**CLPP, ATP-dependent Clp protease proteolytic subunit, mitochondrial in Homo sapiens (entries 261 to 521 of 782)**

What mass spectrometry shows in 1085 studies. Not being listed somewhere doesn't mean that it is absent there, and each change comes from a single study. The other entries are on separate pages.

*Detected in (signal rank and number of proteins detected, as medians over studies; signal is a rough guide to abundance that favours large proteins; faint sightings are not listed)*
- iPSC-derived astrocytes — rank 2100 of 6900 (3 studies, 1600 to 2800)
- coronary artery endothelial cells — rank 1800 of 4800 (2 studies, 1700 to 1900)
- HFFF-TERT fibroblasts (Homo sapiens with Human betaherpesvirus 5) — rank 2200 of 7000 (2 studies, 1600 to 2700)
- skeletal muscle fibers — rank 1200 of 2200 (1 study)
- HT-1080 cells — rank 2100 of 6600 (4 studies, 1700 to 3000)
- trophoblast stem cells — rank 1900 of 5200 (2 studies)
- AsPC-1 cells — rank 1600 of 4000 (3 studies, 1400 to 2000)
- U1 cells (Homo sapiens with Human immunodeficiency virus 1) — rank 2100 of 6400 (1 study)
- AC16 cells (Homo sapiens with Severe acute respiratory syndrome coronavirus 2) — rank 1700 of 4400 (1 study)
- HFF-1 cells (Homo sapiens with Human betaherpesvirus 5) — rank 1900 of 5100 (1 study)
- blood outgrowth endothelial cells — rank 2400 of 8300 (1 study)
- craniopharyngioma — rank 1900 of 5300 (1 study)
- LGG275 astrocytoma cells — rank 1900 of 5300 (1 study)
- cultured breast cell line — rank 2200 of 6900 (1 study)
- SH-SY5Y cells — rank 2300 of 7500 (13 studies, middle half 2200 to 3100)
- colon — rank 1800 of 4400 (5 studies, 1400 to 2800)
- Calu-3 cells — rank 2300 of 7400 (2 studies, 2100 to 2400)
- EA.hy926 cells — rank 2300 of 7900 (2 studies, 1800 to 2900)
- giant cell tumor of bone cells — rank 2200 of 7000 (1 study)
- CD4+CCR6+ T cells — rank 1900 of 5000 (1 study)
- HCC1937 cells — rank 1700 of 4100 (1 study)
- kidney tubulointerstitium — rank 2200 of 6800 (1 study)
- dermal lymphatic endothelial cells — rank 1800 of 4600 (1 study)
- dermal fibroblasts — rank 1900 of 5000 (5 studies, 1700 to 5300)
- primary hepatocytes — rank 1900 of 5400 (2 studies, 1800 to 2000)
- monocytes — rank 1700 of 3900 (1 study)
- kidney organoids — rank 1600 of 3800 (2 studies, 1600 to 1700)
- pancreatic cancer cell lines — rank 1600 of 3500 (1 study)
- 143B cells — rank 1800 of 4500 (1 study)
- RCC4 cells — rank 2100 of 6300 (1 study)
- MEL202 R625G-DEG cells — rank 2400 of 7900 (1 study)
- cervical squamous cell carcinoma cells — rank 2100 of 6300 (1 study)
- MFM223 and MDA-MB-231 cells — rank 2200 of 6900 (1 study)
- N/TERT keratinocytes — rank 1800 of 4700 (1 study)
- HUVEC — rank 2200 of 6500 (5 studies, 1700 to 2900)
- UPMM3 cells — rank 1500 of 3200 (1 study)
- bile duct — rank 1800 of 4600 (1 study)
- HMEC-1 cells — rank 1600 of 3300 (1 study)
- BT-549 cells — rank 2100 of 5900 (4 studies, 1100 to 3300)
- iPSC-derived midbrain dopaminergic neurons — rank 2200 of 6800 (2 studies, 2000 to 2400)
- bronchial epithelial cells (Homo sapiens with Severe acute respiratory syndrome-related coronavirus) — rank 2000 of 5400 (1 study)
- LUHMES cells — rank 1800 of 4700 (2 studies, 1800 to 1900)
- pancreatic duct-like organoids — rank 1900 of 5200 (2 studies, 1600 to 2300)
- choroid plexus organoids — rank 2100 of 6300 (1 study)
- MDA-MB-231 cells — rank 1900 of 4700 (33 studies, middle half 1200 to 2200)
- ileum — rank 1600 of 3500 (1 study)
- 1BR3-hTERT cells — rank 2300 of 7400 (1 study)
- SW48 cells — rank 1600 of 3400 (1 study)
- brain endothelial cells — rank 2500 of 8500 (1 study)
- THP-1 macrophages — rank 1900 of 4800 (8 studies, middle half 1800 to 2300)
- SW620 cells — rank 2200 of 6700 (4 studies, 1800 to 3900)
- SNU-C5 cells — rank 2400 of 8000 (1 study)
- aortic endothelial cells — rank 2100 of 6100 (2 studies, 1900 to 2400)
- left ventricle myocardium — rank 1400 of 2800 (1 study)
- bone marrow reticulocytes — rank 1100 of 1700 (1 study)
- MKL-1 cells (Homo sapiens with Merkel cell polyomavirus) — rank 1700 of 3900 (1 study)
- memory T cells — rank 2000 of 5500 (1 study)
- MO3.13 cells — rank 1400 of 2600 (2 studies, 1000 to 1800)
- intestine — rank 1400 of 2600 (1 study)
- A2780 cells — rank 2400 of 7300 (3 studies, 85 to 2500)
- UPMM2 cells — rank 1500 of 3000 (1 study)
- melanoma tumor — rank 1400 of 2700 (1 study)
- EOL-1 cells — rank 2100 of 5900 (1 study)
- A549 cells — rank 2200 of 6400 (25 studies, middle half 1800 to 2800)
- cancer-associated fibroblasts — rank 2200 of 6400 (1 study)
- SK-BR-3 cells — rank 2100 of 5600 (3 studies, 1300 to 3200)
- kidney — rank 1600 of 3200 (7 studies, 1300 to 2500)
- cardiac microtissue — rank 1600 of 3300 (1 study)
- mature monocyte-derived dendritic cells — rank 1700 of 3800 (1 study)
- Flp-In T-REx 293 cells — rank 2500 of 8300 (1 study)
- HFFF-TERT fibroblasts (Homo sapiens with human cytomegalovirus) — rank 2100 of 5800 (1 study)
- chronic lymphocytic leukemia cells — rank 1700 of 3800 (3 studies, 1400 to 2100)
- SU.86.86 cells — rank 2500 of 7900 (1 study)
- medulloblastoma — rank 2400 of 7700 (2 studies, 2300 to 2600)
- VCaP cells — rank 2200 of 6300 (2 studies, 1500 to 3000)
- cardiac endothelial cells — rank 2600 of 8400 (1 study)
- HepG2 cells — rank 2200 of 6000 (20 studies, middle half 1800 to 2600)
- H292 cells — rank 1100 of 1700 (1 study)
- C3A cells — rank 1600 of 3400 (1 study)
- induced neurons — rank 2300 of 6700 (4 studies, 1900 to 2900)
- astrocytes (Homo sapiens with Human immunodeficiency virus 1 with Severe acute respiratory syndrome coronavirus 2) — rank 2100 of 5600 (1 study)
- monocyte-derived mature dendritic cells (Homo sapiens with Human alphaherpesvirus 1) — rank 1800 of 3900 (1 study)
- glioblastoma cells — rank 2300 of 6400 (5 studies, 1800 to 4100)
- Panc-1 cells — rank 2300 of 6600 (5 studies, 2100 to 3700)
- conventional CD4+ T cells — rank 1500 of 3000 (1 study)
- 451Lu cells — rank 1800 of 4000 (1 study)
- neuroblastoma cells — rank 1500 of 2700 (2 studies, 780 to 2200)
- astrocytes (Homo sapiens with Severe acute respiratory syndrome coronavirus 2) — rank 2100 of 5600 (1 study)
- KYSE-270 cells — rank 2600 of 8300 (1 study)
- CCRF-CEM cells — rank 1700 of 3600 (1 study)
- pancreatic islets — rank 2200 of 5800 (2 studies, 1600 to 2700)
- activated CD4+ T cells — rank 1700 of 3400 (1 study)
- A375 cells — rank 2200 of 6000 (13 studies, middle half 1600 to 2400)
- kidney endothelial cells — rank 2600 of 8500 (1 study)
- osteoblasts — rank 2400 of 7100 (1 study)
- monocyte-derived mature dendritic cells (Homo sapiens with Human alphaherpesvirus 2) — rank 1800 of 3900 (1 study)
- HPNE cells — rank 2000 of 4900 (1 study)
- LM3 cells — rank 2100 of 5300 (1 study)
- HSB-2 cells — rank 1600 of 3300 (1 study)
- bone marrow mesenchymal stromal cells — rank 2000 of 4800 (2 studies, 1500 to 2500)
- skin tumor — rank 2300 of 6500 (1 study)
- luminal progenitor cells — rank 2200 of 5800 (1 study)
- KG-1 cells — rank 2200 of 6000 (1 study)
- pericytes (Homo sapiens with Severe acute respiratory syndrome coronavirus 2) — rank 2300 of 6500 (1 study)
- BLM cells — rank 2500 of 7700 (1 study)
- lung — rank 2500 of 7300 (4 studies, 1600 to 3400)
- pancreas — rank 2300 of 6200 (3 studies, 1800 to 3100)
- HPB-ALL cells — rank 1600 of 3200 (1 study)
- pancreatic neuroendocrine neoplasm — rank 2400 of 7000 (1 study)
- colon mucosa — rank 1900 of 4200 (3 studies, 1600 to 2600)
- Ewing sarcoma xenograft tumors (Homo sapiens with Mus musculus) — rank 2200 of 5600 (1 study)
- kidney tubular epithelial cells — rank 2800 of 9200 (1 study)
- HPAC cells — rank 2300 of 6100 (1 study)
- SK-N-SH cells (Homo sapiens with West Nile virus) — rank 1600 of 3200 (1 study)
- Mono-Mac-6 cells — rank 2300 of 6000 (1 study)
- Huh7 cells (Homo sapiens with MERS coronavirus) — rank 2400 of 6900 (1 study)
- exocrine pancreas — rank 2200 of 5800 (2 studies, 1600 to 2900)
- monocyte-derived mature dendritic cells — rank 1800 of 3900 (1 study)
- ovarian tumor — rank 2500 of 7300 (3 studies, 2400 to 3200)
- Caco-2 cells (Homo sapiens with Severe acute respiratory syndrome coronavirus 2) — rank 2100 of 5100 (4 studies, 1800 to 2800)
- K562 cells — rank 2300 of 6100 (21 studies, middle half 1500 to 3000)
- esophagus — rank 2200 of 5800 (3 studies, 2000 to 2700)
- Kasumi-1 cells — rank 2000 of 4500 (3 studies, 1500 to 2000)
- neural progenitor cells — rank 2500 of 7300 (3 studies, 1900 to 3000)
- glioma stem cells — rank 2700 of 8500 (2 studies, 2200 to 3200)
- HepaRG cells — rank 1500 of 2400 (1 study)
- HT-29 cells — rank 2500 of 7100 (6 studies, 1900 to 4600)
- intrahepatic cholangiocarcinoma cell lines — rank 1500 of 2700 (1 study)
- iPSC-derived neurons — rank 2400 of 6800 (6 studies, 1600 to 4800)
- limbal epithelial stem cells — rank 1900 of 4100 (1 study)
- Huh7 cells (Homo sapiens with Severe acute respiratory syndrome coronavirus 2) — rank 2300 of 5900 (2 studies, 2000 to 2600)
- MKN45 cells — rank 1500 of 2400 (1 study)
- stratum corneum — rank 1800 of 3500 (1 study)
- pancreatic stellate cells — rank 1900 of 4200 (1 study)
- MDA-MB-231-LM2 cells — rank 2200 of 5600 (1 study)
- mature monocyte-derived dendritic cells (Homo sapiens with human herpesvirus 2) — rank 1800 of 3800 (1 study)
- AML blasts — rank 2300 of 5800 (2 studies, 740 to 3800)
- endothelial colony forming cells — rank 2700 of 8300 (1 study)
- neutrophils — rank 1500 of 2500 (1 study)
- HFF-1 cells — rank 2200 of 5400 (3 studies, 2100 to 2600)
- ReN-derived astrocytes — rank 1400 of 2300 (1 study)
- HBEC3-KT cells — rank 2000 of 4600 (1 study)
- pericytes (Homo sapiens with Human immunodeficiency virus 1 with Severe acute respiratory syndrome coronavirus 2) — rank 2400 of 6500 (1 study)
- PL45 cells — rank 1500 of 2500 (1 study)
- LNCaP-abl cells — rank 1300 of 1900 (1 study)
- iPSC-derived cardiac cells — rank 2500 of 6800 (1 study)
- retinal pigment epithelium — rank 2600 of 7100 (1 study)
- astrocytes — rank 2300 of 5600 (1 study)
- lung endothelial cells — rank 2800 of 8500 (1 study)
- SK-N-SH cells (Homo sapiens with Severe acute respiratory syndrome coronavirus 2) — rank 2100 of 4600 (1 study)
- peripheral blood leukocytes — rank 1900 of 4100 (1 study)
- Calu-3 cells (Homo sapiens with Severe acute respiratory syndrome coronavirus 2) — rank 2600 of 7400 (3 studies, 2200 to 3000)
- pericytes — rank 2400 of 6500 (1 study)
- A549 cells (Homo sapiens with Influenza B virus) — rank 2200 of 5300 (1 study)
- cortical organoids — rank 2100 of 4900 (4 studies, 2000 to 2300)
- skeletal muscle myotubes — rank 1800 of 3400 (2 studies, 1100 to 2500)
- ERα-CALUX cells — rank 2100 of 4700 (1 study)
- Ewing sarcoma cells — rank 2600 of 7300 (1 study)
- SK-HEP-1 cells — rank 1800 of 3600 (1 study)
- colorectal tumor — rank 2200 of 5100 (4 studies, 1700 to 2900)
- LOUCY cells — rank 1800 of 3600 (1 study)
- PeTa cells — rank 1900 of 3700 (1 study)
- SK-N-SH cells (Homo sapiens with Japanese encephalitis virus) — rank 1700 of 3200 (1 study)
- skeletal muscle — rank 1900 of 3700 (4 studies, 1000 to 2500)
- HaCaT cells — rank 2300 of 5800 (5 studies, 700 to 3400)
- cerebellum — rank 1800 of 3300 (3 studies, 1000 to 2500)
- induced regulatory T cells — rank 1800 of 3500 (1 study)
- colorectal adenoma — rank 2200 of 5200 (2 studies, 2100 to 2400)
- skin fibroblasts — rank 2100 of 4500 (6 studies, 750 to 2600)
- NCI-H838 cells — rank 1700 of 3100 (1 study)
- adipocytes — rank 1900 of 3700 (2 studies, 1500 to 2300)
- iPSC-derived neural cells — rank 2800 of 8300 (1 study)
- HUVEC-CS cells — rank 2400 of 5900 (1 study)
- SUM159PT cells — rank 2300 of 5600 (6 studies, 500 to 3000)
- melanoma — rank 2700 of 7300 (3 studies, 430 to 4400)
- Capan-2 cells — rank 2200 of 4900 (1 study)
- macrophages — rank 1900 of 3900 (1 study)
- fibroblasts — rank 2600 of 6800 (5 studies, 700 to 3700)
- cardiac organoids — rank 2300 of 5200 (2 studies, 1800 to 2800)
- colorectal cancer organoids — rank 2500 of 6300 (2 studies, 1900 to 3100)
- P12-ICHIKAWA cells — rank 1800 of 3300 (1 study)
- Hep3B2.1-7 cells — rank 2500 of 6600 (1 study)
- DU145 cells — rank 2500 of 6200 (2 studies, 2400 to 2500)
- imBMEP-A cells — rank 1900 of 3500 (1 study)
- RERF-LC-KJ cells — rank 1800 of 3300 (1 study)
- SiHa cells (Homo sapiens with Human papillomavirus type 16) — rank 2000 of 3900 (1 study)
- A549 cells (Homo sapiens with Human adenovirus C serotype 5) — rank 2400 of 5600 (1 study)
- MCF7 and T47D cells — rank 2700 of 7400 (1 study)
- ME-1 cells — rank 2400 of 5800 (1 study)
- KM12C cells — rank 2600 of 6800 (1 study)
- HCCLM3 cells — rank 2400 of 5800 (1 study)
- hTERT RPE-1 cells — rank 2700 of 7100 (3 studies, 2300 to 3000)
- lentoid bodies — rank 3000 of 8700 (1 study)
- mammary epithelial and breast cancer cell lines — rank 2100 of 4300 (1 study)
- C1R cells — rank 1500 of 2200 (1 study)
- heart left ventricle — rank 2700 of 6800 (2 studies)
- cholangiocytes — rank 2800 of 7500 (1 study)
- KM12SM cells — rank 2600 of 6700 (1 study)
- Panc 10.05 cells — rank 2400 of 5500 (1 study)
- SNU-387 cells — rank 2600 of 6300 (2 studies, 2000 to 3200)
- hematopoietic stem cells — rank 1900 of 3500 (1 study)
- lung microvascular endothelial cells — rank 2200 of 4600 (1 study)
- HepAD38 cells — rank 2200 of 4400 (1 study)
- cancer cell lines — rank 2700 of 6900 (2 studies, 2000 to 3400)
- NB4 cells — rank 2300 of 4900 (2 studies, 2000 to 2600)
- SKM-1 cells — rank 2500 of 6000 (1 study)
- NUGC-4 cells — rank 1600 of 2300 (1 study)
- MM6 cells — rank 2500 of 5900 (1 study)
- skin — rank 2400 of 5300 (2 studies, 1800 to 3000)
- trophectoderm-like cells — rank 3100 of 8600 (1 study)
- COR-L24 cells — rank 3000 of 8500 (1 study)
- myocardium — rank 1800 of 2800 (1 study)
- frontal lobe — rank 1800 of 3000 (1 study)
- RC-K8 cells — rank 2900 of 7800 (1 study)
- PEER cells — rank 1900 of 3400 (1 study)
- interventricular septum — rank 2500 of 5400 (1 study)
- PL-21 cells — rank 2500 of 5700 (1 study)
- CD3+ T cells — rank 1900 of 3100 (1 study)
- peripheral blood mononuclear cells — rank 2600 of 6100 (4 studies, 1700 to 3700)
- Caki-1 cells — rank 1900 of 3400 (1 study)
- paraganglioma — rank 2000 of 3500 (1 study)
- bone marrow stromal stem cells — rank 2000 of 3700 (1 study)
- ECRF24 cells — rank 1900 of 3300 (1 study)
- meibomian gland carcinoma cells — rank 2100 of 3800 (1 study)
- IMR-32 cells — rank 1900 of 3200 (1 study)
- SUIT-2 cells — rank 1700 of 2500 (1 study)
- frontal cortex — rank 2500 of 5500 (2 studies, 1800 to 3200)
- AGS cells — rank 2500 of 5300 (3 studies, 2100 to 3700)
- PC-3 and PC-3M cells — rank 1800 of 2600 (1 study)
- GAMG cells — rank 2900 of 7000 (2 studies, 2400 to 3300)
- blastocyst — rank 2600 of 5800 (1 study)
- MRC-5 cells (Homo sapiens with Simian adenovirus Y25 with Severe acute respiratory syndrome coronavirus 2) — rank 2600 of 5900 (1 study)
- iPSC-derived neuronal cells — rank 3000 of 7600 (1 study)
- lung tumor — rank 2600 of 5700 (4 studies, 2100 to 4400)
- BeWo b30 cells — rank 2200 of 4000 (1 study)
- HFFF-TERT fibroblasts (Homo sapiens with Vaccinia virus) — rank 2900 of 6900 (2 studies, 2500 to 3300)
- intestinal epithelial cell monolayers — rank 2500 of 5500 (1 study)
- H9 embryonic stem cells — rank 2300 of 4600 (1 study)
- MRC-5 cells — rank 2700 of 5900 (1 study)
- iPSC-derived dopaminergic neurons — rank 3200 of 8800 (1 study)
- endothelial cells — rank 2300 of 4300 (1 study)
- prostate tumor orthograft (Homo sapiens with Mus musculus) — rank 1800 of 2700 (1 study)
- DAOY cells — rank 2700 of 5900 (2 studies, 2100 to 3200)
- microglia — rank 2900 of 7200 (1 study)
- keratinocytes — rank 2200 of 4200 (5 studies, 1500 to 2800)
- iPSC-derived cardiomyocyte differentiation culture — rank 2300 of 4400 (1 study)
- HFFF2 cells — rank 2800 of 6700 (1 study)
- HFFF-TERT fibroblasts — rank 2900 of 6900 (2 studies, 2500 to 3300)
- hippocampal graft (Homo sapiens with Mus musculus) — rank 3000 of 7600 (1 study)
- dermal microvascular endothelial cells — rank 2900 of 6700 (2 studies, 1900 to 3800)
- hepatic progenitor cells — rank 2000 of 3400 (1 study)
- A-498 cells — rank 2600 of 5300 (2 studies, 2000 to 3100)
- iPSC-derived midbrain progenitor cells — rank 2900 of 6700 (1 study)
- testis — rank 2700 of 5700 (1 study)
- U2OS cells — rank 2800 of 6500 (14 studies, middle half 2300 to 3600)
- LNCaP AI cells — rank 2900 of 6700 (1 study)
- H441 cells — rank 3100 of 7600 (3 studies, 2000 to 3900)
- IMR-90 cells — rank 3100 of 7500 (1 study)
- alveolar type 2 epithelial cells — rank 1800 of 2600 (1 study)
- heart — rank 1900 of 2800 (1 study)
- head and neck squamous cell carcinoma tumor — rank 3400 of 9200 (1 study)